# LD36024p (Dmel\CG6398) in Drosophila melanogaster

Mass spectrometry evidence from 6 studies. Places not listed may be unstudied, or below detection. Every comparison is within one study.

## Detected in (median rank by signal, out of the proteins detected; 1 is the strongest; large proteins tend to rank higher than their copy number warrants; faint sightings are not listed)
• male accessory gland: no. 1100 of 1600 (1 study)
• head: no. 2100 of 5300 (3 studies, 1900 to 2600)
• larva: no. 2400 of 5000 (1 study)
• prepupa: no. 3000 of 6900 (1 study)

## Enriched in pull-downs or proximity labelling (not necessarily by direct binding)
• active TurboID-Rab2 Q65L vs inactive TurboID-Rab2 S20N — streptavidin pull-downs of biotinylated proteins from flies with pan-neuronal expression of TurboID-Rab2 — quantified only in Rab2 Q65L active (n=4)